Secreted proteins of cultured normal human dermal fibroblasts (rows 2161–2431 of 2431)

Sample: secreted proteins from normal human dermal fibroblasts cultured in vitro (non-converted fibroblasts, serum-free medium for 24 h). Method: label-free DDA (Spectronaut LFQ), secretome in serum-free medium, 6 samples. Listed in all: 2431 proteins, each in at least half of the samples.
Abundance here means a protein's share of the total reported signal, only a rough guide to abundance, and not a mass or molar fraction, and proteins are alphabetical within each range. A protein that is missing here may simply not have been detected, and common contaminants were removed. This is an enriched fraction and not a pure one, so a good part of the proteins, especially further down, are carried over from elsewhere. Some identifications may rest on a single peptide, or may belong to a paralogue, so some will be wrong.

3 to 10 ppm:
• ACP2 [P11117]: usual location: lysosome
• AKT1 [P31749]: usual location: cytoplasm and nucleus
• AMDHD2 [Q9Y303]
• ANLN [Q9NQW6]: usual location: nucleus and cytoplasm
• ANTXR2 [P58335]: usual location: cell membrane and endoplasmic reticulum
• ANXA3 [P12429]
• AP3B1 [O00203]: usual location: cytoplasmic vesicle and clathrin-coated vesicle membrane
• AP3S1 [Q92572]: usual location: Golgi and cytoplasmic vesicle membrane
• ARFIP1 [P53367]: usual location: Golgi
• ARL8A [Q96BM9]: usual location: late endosome membrane and lysosome
• ATP5IF1 [Q9UII2]: usual location: mitochondrion
• ATP6V0A1 [A0A994J3Z0]
• ATP6V1H [Q9UI12]: usual location: cytoplasmic vesicle and clathrin-coated vesicle membrane
• BABAM1 [Q9NWV8]: usual location: cytoplasm and nucleus
• BAG6 [P46379]: usual location: cytoplasm and cytosol
• BDH2 [Q9BUT1]: usual location: cytoplasm
• BPHL [Q86WA6]: usual location: mitochondrion
• BRCC3 [P46736]: usual location: nucleus and cytoplasm
• CCAR2 [Q8N163]: usual location: nucleus and cytoplasm
• CCDC93 [Q567U6]: usual location: early endosome
• CD14 [P08571]: usual location: cell membrane and secreted
• CHPF2 [Q9P2E5]: usual location: Golgi
• CKAP5 [Q14008]: usual location: cytoplasm and cytoskeleton
• CKS2 [P33552]
• COMMD9 [Q9P000]: usual location: nucleus and cytoplasmic vesicle
• COX5A [P20674]: usual location: mitochondrion
• COX6B1 [P14854]: usual location: mitochondrion
• CTSH [P09668]: usual location: lysosome
• CUL1 [Q13616]
• DAP [P51397]
• DCLK1 [O15075]
• DDOST [P39656]: usual location: endoplasmic reticulum
• DDR2 [Q16832]: usual location: cell membrane
• DNAJB2 [P25686]: usual location: cytoplasm and nucleus
• DNAJC9 [Q8WXX5]: usual location: nucleus and cytoplasm
• DNMT1 [P26358]: usual location: nucleus
• DOHH [Q9BU89]
• ECH1 [Q13011]: usual location: mitochondrion and peroxisome
• ECHS1 [P30084]: usual location: mitochondrion
• ECPAS [Q5VYK3]: usual location: endoplasmic reticulum and endosome
• EIF4A3 [P38919]: usual location: nucleus and cytoplasm
• EML3 [Q32P44]: usual location: cytoplasm and cytoskeleton
• ERC1 [Q8IUD2]: usual location: cytoplasm and cytoskeleton
• EXOC5 [O00471]: usual location: cytoplasm and midbody
• EXOC7 [Q9UPT5]: usual location: cytoplasm and cytosol
• FAM20B [O75063]: usual location: Golgi
• FARSB [Q9NSD9]: usual location: cytoplasm
• FLOT2 [Q14254]: usual location: cell membrane and membrane
• FNDC1 [Q4ZHG4]: usual location: secreted
• FNTB [P49356]
• GALK1 [P51570]
• GALNT1 [Q10472]: usual location: Golgi and secreted
• GGA1 [Q9UJY5]: usual location: Golgi and endosome membrane
• GOLGA7 [Q7Z5G4]: usual location: Golgi
• GOLM2 [Q6P4E1]: usual location: membrane
• GPX3 [P22352]: usual location: secreted
• GPX8 [Q8TED1]: usual location: membrane
• GSTK1 [Q9Y2Q3]: usual location: peroxisome
• GTF2F2 [P13984]: usual location: nucleus
• HEPH [Q9BQS7]: usual location: basolateral cell membrane
• HHIPL1 [Q96JK4]: usual location: secreted
• HLA-DQA1 [P01909]: usual location: cell membrane and endoplasmic reticulum
• IGSF8 [Q969P0]: usual location: cell membrane
• IL1R1 [P14778]: usual location: membrane and cell membrane
• ISOC1 [Q96CN7]
• KIF2A [O00139]: usual location: cytoplasm and cytoskeleton
• KYAT3 [Q6YP21]
• LMOD1 [P29536]: usual location: cytoplasm and myofibril
• LOXL3 [P58215]: usual location: secreted and extracellular space
• LOXL4 [Q96JB6]: usual location: secreted and extracellular space
• LSM2 [Q9Y333]: usual location: nucleus
• LTBP3 [Q9NS15]: usual location: secreted and extracellular space
• MARCKSL1 [P49006]: usual location: cytoplasm and cytoskeleton
• MATR3 [P43243]: usual location: nucleus
• MEAK7 [Q6P9B6]: usual location: membrane and cytoplasm
• MEGF8 [Q7Z7M0]: usual location: membrane
• METAP2 [P50579]: usual location: cytoplasm
• MYO1E [Q12965]: usual location: cytoplasm and cytoskeleton
• NEK9 [Q8TD19]: usual location: cytoplasm and nucleus
• NFKB1 [P19838]: usual location: cytoplasm and nucleus
• NFU1 [Q9UMS0]: usual location: mitochondrion and cytoplasm
• NOMO3/NOMO1/NOMO2 [P69849]: usual location: endoplasmic reticulum
• NTNG1 [Q9Y2I2]: usual location: cell membrane
• NUCKS1 [Q9H1E3]: usual location: nucleus and chromosome
• NUDCD3 [Q8IVD9]
• OCIAD1 [Q9NX40]: usual location: endosome
• OGDH [Q02218]: usual location: mitochondrion and nucleus
• OSBPL8 [Q9BZF1]: usual location: endoplasmic reticulum and nucleus
• OSMR [Q99650]: usual location: membrane
• PARVB [Q9HBI1]: usual location: cell junction and focal adhesion
• PCBD2 [Q9H0N5]
• PCDHGB2/PCDHGB1 [Q9Y5G2]: usual location: cell membrane
• PEX19 [P40855]: usual location: cytoplasm and peroxisome
• PFKM [P08237]: usual location: cytoplasm
• PHLDB1 [Q86UU1]
• PHYKPL [Q8IUZ5]: usual location: mitochondrion
• PLAA [Q9Y263]: usual location: nucleus and cytoplasm
• POR [P16435]: usual location: endoplasmic reticulum
• PPP3CB [P16298]: usual location: cytoplasm
• PTGR2 [Q8N8N7]: usual location: cytoplasm
• PTP4A2/PTP4A1 [Q12974]: usual location: cell membrane and early endosome
• PTPN12 [Q05209]: usual location: cytoplasm and cell junction
• RAB21 [Q9UL25]: usual location: endoplasmic reticulum and Golgi
• RAB32 [Q13637]: usual location: mitochondrion and cytoplasmic vesicle
• RALY [Q9UKM9]: usual location: nucleus
• RBMS1 [P29558]: usual location: nucleus
• RIC8A [Q9NPQ8]: usual location: cytoplasm and cell cortex
• RPL13A/RPL13AP3 [P40429]: usual location: cytoplasm
• RPS6KA3 [P51812]: usual location: nucleus and cytoplasm
• RUFY1 [Q96T51]: usual location: early endosome membrane
• SCRN3 [Q0VDG4]
• SCYL1 [Q96KG9]: usual location: cytoplasm and cytoskeleton
• SDHAF4 [Q5VUM1]: usual location: mitochondrion
• SEMA3A [Q14563]: usual location: secreted
• SF3A3 [Q12874]: usual location: nucleus
• SIGMAR1 [Q99720]: usual location: nucleus and cytoplasmic vesicle
• SKIC2 [Q15477]: usual location: nucleus and cytoplasm
• SLC25A3 [Q00325]: usual location: mitochondrion
• SNAP23 [O00161]: usual location: cell membrane and synapse
• SNRNP200 [O75643]: usual location: nucleus
• SNRPC [P09234]: usual location: nucleus
• SNU13 [P55769]: usual location: nucleus and nucleolus
• SNX27 [Q96L92]: usual location: early endosome membrane and cytoplasm
• SPECC1L [Q69YQ0]: usual location: cytoplasm and cytoskeleton
• SRA1 [Q9HD15]: usual location: nucleus and cytoplasm
• SRRT [Q9BXP5]: usual location: nucleus and nucleoplasm
• STK39 [Q9UEW8]: usual location: cytoplasm and nucleus
• STUB1 [Q9UNE7]: usual location: cytoplasm and nucleus
• SUB1 [P53999]: usual location: nucleus
• SYAP1 [Q96A49]: usual location: cytoplasm and perinuclear region
• TARDBP [Q13148]: usual location: nucleus and cytoplasm
• TBC1D5 [Q92609]: usual location: endosome membrane and cytoplasmic vesicle
• TCEAL3 [Q969E4]: usual location: nucleus
• THTPA [Q9BU02]: usual location: cytoplasm
• TKFC [Q3LXA3]
• TMEM132A [Q24JP5]: usual location: Golgi and endoplasmic reticulum
• TMX1 [Q9H3N1]: usual location: endoplasmic reticulum and mitochondrion
• TPBG [Q13641]: usual location: cell membrane
• TSPAN9 [O75954]: usual location: membrane
• TTC1 [Q99614]
• TUBG1/TUBG2 [P23258]: usual location: cytoplasm and cytoskeleton
• TYMS [P04818]: usual location: nucleus and cytoplasm
• UBR7 [Q8N806]
• UXS1 [Q8NBZ7]: usual location: Golgi
• VPS26B [Q4G0F5]: usual location: cytoplasm and membrane
• VPS4B [O75351]: usual location: late endosome membrane
• WDR12 [Q9GZL7]: usual location: nucleus and nucleolus
• WIPI1 [Q5MNZ9]: usual location: Golgi and endosome
• XG [P55808]: usual location: cell membrane
• XRN2 [Q9H0D6]: usual location: nucleus and nucleolus
• XYLT2 [Q9H1B5]: usual location: Golgi and secreted
• YTHDF2 [Q9Y5A9]: usual location: cytoplasm and cytosol

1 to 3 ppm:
• ABHD11 [Q8NFV4]: usual location: mitochondrion
• ACAA1 [P09110]: usual location: peroxisome
• ACTL6A [O96019]: usual location: nucleus
• ADAMTS7 [Q9UKP4]: usual location: secreted and extracellular space
• ADAMTSL4 [Q6UY14]: usual location: secreted and extracellular space
• AHCYL1/AHCYL2 [O43865]: usual location: endoplasmic reticulum and cytoplasm
• ANKMY2 [Q8IV38]: usual location: cell projection and cilium
• ANKRD13A [Q8IZ07]: usual location: cell membrane and late endosome
• ARFGAP2 [Q8N6H7]: usual location: cytoplasm and Golgi
• ARHGEF2 [Q92974]: usual location: cytoplasm and cytoskeleton
• ARHGEF7 [Q14155]: usual location: cell junction and focal adhesion
• ARMC10 [Q8N2F6]: usual location: endoplasmic reticulum and mitochondrion
• ATG16L1 [Q676U5]: usual location: cytoplasm and preautophagosomal structure membrane
• ATG3 [Q9NT62]: usual location: cytoplasm
• CC2D1A [Q6P1N0]: usual location: cytoplasm and nucleus
• CCDC43 [Q96MW1]
• CFAP20 [Q9Y6A4]: usual location: nucleus and cytoplasm
• CHM [P24386]: usual location: cytoplasm and cytosol
• CNOT1 [A5YKK6]: usual location: cytoplasm and p-body
• CNTN1 [Q12860]: usual location: cell membrane
• CSTF1 [Q05048]: usual location: nucleus
• DHCR24 [Q15392]: usual location: endoplasmic reticulum and Golgi
• DLGAP4 [Q9Y2H0]: usual location: membrane
• DVL2 [O14641]: usual location: cell membrane and cytoplasm
• EFCAB14 [O75071]
• EHD3 [Q9NZN3]: usual location: recycling endosome membrane and cell membrane
• EIF4EBP2 [Q13542]: usual location: cytoplasm and nucleus
• EML4 [Q9HC35]: usual location: cytoplasm and cytoskeleton
• EOGT [Q5NDL2]: usual location: endoplasmic reticulum
• EPB41 [P11171]: usual location: cytoplasm and cytoskeleton
• EPS8 [Q12929]: usual location: cytoplasm and cell cortex
• ERLEC1 [Q96DZ1]: usual location: endoplasmic reticulum
• EXOC1 [Q9NV70]: usual location: midbody and midbody ring
• EXOC2 [Q96KP1]: usual location: midbody and midbody ring
• FRMD8 [Q9BZ67]: usual location: cytoplasm and cytosol
• FUBP3 [Q96I24]: usual location: nucleus
• FXN [Q16595]: usual location: mitochondrion and cytoplasm
• GABARAPL1 [Q9H0R8]: usual location: cytoplasmic vesicle and autophagosome
• GALNT7 [Q86SF2]: usual location: Golgi
• GIT1 [Q9Y2X7]: usual location: cytoplasm and synapse
• GMPS [P49915]: usual location: cytoplasm and cytosol
• GNG2 [P59768]: usual location: cell membrane
• HIBADH [P31937]: usual location: mitochondrion
• HMGB3 [O15347]: usual location: nucleus and chromosome
• HNRNPUL1 [Q9BUJ2]: usual location: nucleus
• HSD17B10 [Q99714]: usual location: mitochondrion
• ISYNA1 [Q9NPH2]: usual location: cytoplasm
• LSM14A [Q8ND56]: usual location: cytoplasm and p-body
• LTBR [P36941]: usual location: membrane
• LYZ [P61626]: usual location: secreted
• LZTFL1 [Q9NQ48]: usual location: cytoplasm
• MAN1C1 [Q9NR34]: usual location: Golgi
• MAP4K4 [O95819]: usual location: cytoplasm
• MAPRE2 [Q15555]: usual location: cytoplasm and cytoskeleton
• METRN [Q9UJH8]: usual location: secreted
• MLEC [Q14165]: usual location: endoplasmic reticulum
• MPDZ [O75970]: usual location: cell membrane and apical cell membrane
• MRPL12 [P52815]: usual location: mitochondrion
• MYO6 [Q9UM54]: usual location: Golgi and nucleus
• NAA25 [Q14CX7]: usual location: cytoplasm
• NEFL [P07196]: usual location: cell projection and axon
• NEK7 [Q8TDX7]: usual location: nucleus and cytoplasm
• NMI [Q13287]: usual location: cytoplasm and nucleus
• PGM2L1 [Q6PCE3]: usual location: cytoplasm and cytosol
• PGPEP1 [Q9NXJ5]: usual location: cytoplasm
• PIP4K2B [P78356]: usual location: endoplasmic reticulum and cell membrane
• PLPP1 [O14494]: usual location: cell membrane and apical cell membrane
• PLXNC1 [O60486]: usual location: membrane
• POMGNT1 [Q8WZA1]: usual location: Golgi
• PPM1G [O15355]: usual location: cytoplasm and membrane
• PRKAG1 [P54619]
• PRKDC [P78527]: usual location: nucleus and nucleolus
• PRKG1 [Q13976]: usual location: cytoplasm
• PRMT5 [O14744]: usual location: cytoplasm and nucleus
• PTS [Q03393]
• RABEP2 [Q9H5N1]: usual location: cytoplasm and early endosome
• RBCK1 [Q9BYM8]
• RBPMS [Q93062]: usual location: nucleus and cytoplasm
• RENBP [P51606]
• RPRD1B [Q9NQG5]: usual location: nucleus
• RRAGB/RRAGA [Q5VZM2]: usual location: cytoplasm and lysosome
• SDF2L1 [Q9HCN8]: usual location: endoplasmic reticulum
• SEC16A [O15027]: usual location: endoplasmic reticulum and Golgi
• SH2D4A [Q9H788]: usual location: cytoplasm
• SH3GLB2 [Q9NR46]: usual location: cytoplasm
• SHFL [Q9NUL5]: usual location: cytoplasm and nucleus
• SHMT2 [P34897]: usual location: mitochondrion and cytoplasm
• SLC25A24 [Q6NUK1]: usual location: mitochondrion
• SMAP2 [Q8WU79]: usual location: cytoplasm
• SPP1 [P10451]: usual location: secreted
• SRP68 [Q9UHB9]: usual location: cytoplasm and nucleus
• STAT3 [A0A7I2V2G1]
• STXBP3 [O00186]: usual location: cytoplasm and cytosol
• SUCLG1 [P53597]: usual location: mitochondrion
• SUCLG2 [Q96I99]: usual location: mitochondrion
• TIMM10 [P62072]: usual location: mitochondrion
• TIMM9 [Q9Y5J7]: usual location: mitochondrion
• TMEM59 [Q9BXS4]: usual location: late endosome membrane and lysosome
• TUFM [P49411]: usual location: mitochondrion
• UBE3A [Q05086]: usual location: cytoplasm and nucleus
• VAMP7 [P51809]: usual location: cytoplasmic vesicle and secretory vesicle membrane
• VPS37A [Q8NEZ2]: usual location: late endosome membrane and nucleus
• ZC3HAV1 [Q7Z2W4]: usual location: cytoplasm and nucleus

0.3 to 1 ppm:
• ACOT13 [Q9NPJ3]: usual location: cytoplasm and cytosol
• BOC [Q9BWV1]: usual location: cell membrane
• DIAPH2 [O60879]: usual location: cytoplasm and cytosol
• EXOC3 [O60645]: usual location: cytoplasm and perinuclear region
• HADHA [P40939]: usual location: mitochondrion
• HSD17B12 [Q53GQ0]: usual location: endoplasmic reticulum
• HTRA3 [P83110]: usual location: secreted
• MAPK9 [P45984]: usual location: cytoplasm and nucleus
• OXR1 [Q8N573]: usual location: mitochondrion
• PPP1R9B [Q96SB3]: usual location: cytoplasm and cytoskeleton
• PPP4C [P60510]: usual location: cytoplasm and nucleus
• QKI [Q96PU8]: usual location: nucleus and cytoplasm
• SRGAP2/SRGAP2B [O75044]: usual location: cell membrane and cell projection
• TBC1D10B [Q4KMP7]: usual location: cytoplasm and cell membrane
• VPS18 [Q9P253]: usual location: late endosome membrane and lysosome
• ZDHHC5 [Q9C0B5]: usual location: cell membrane and synapse